== G6PD (Glucose-6-phosphate 1-dehydrogenase) in Macaca mulatta [F7HRU0] ==

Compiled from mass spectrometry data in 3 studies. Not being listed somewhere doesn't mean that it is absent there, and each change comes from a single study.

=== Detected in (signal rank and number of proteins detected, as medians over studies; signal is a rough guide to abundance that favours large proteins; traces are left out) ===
spleen	#380 of 6400 (1 study)
adrenal gland	#420 of 7100 (1 study)
pituitary gland	#640 of 7200 (1 study)
cecum	#730 of 6500 (1 study)
thyroid gland	#660 of 5000 (1 study)
lung	#780 of 6200 (1 study)
femoral vein	#630 of 3300 (1 study)
thymus	#950 of 6800 (1 study)
skin of back	#940 of 5300 (1 study)
carotid artery	#900 of 4500 (1 study)
ileocecum	#1000 of 5300 (1 study)
aortic arch	#1000 of 4800 (1 study)
stomach	#1200 of 6600 (1 study)
hypothalamus	#1400 of 6100 (1 study)
duodenum	#1400 of 5900 (1 study)
facial skin	#1100 of 3400 (1 study)
femoral artery	#1200 of 3500 (1 study)
frontal pole	#1700 of 6000 (1 study)
fallopian tube	#1800 of 6400 (1 study)
pancreas	#1700 of 5300 (1 study)
hippocampus	#1900 of 5800 (1 study)
kidney	#2000 of 5900 (1 study)
ovary	#1800 of 4400 (1 study)
superior temporal gyrus	#2100 of 6000 (1 study)
seminal plasma	#1100 of 1600 (1 study)
supramarginal gyrus	#2200 of 6200 (1 study)
uterus	#2200 of 4800 (1 study)
liver	#2600 of 4900 (1 study)

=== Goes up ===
aortic arch of female rhesus macaques; elderly (23-27 years) vs young adult (7-8 years): 1.9-fold (n=4)
lens nucleus of female rhesus macaques; water-insoluble vs water-soluble fraction, old: 3.4-fold (n=4)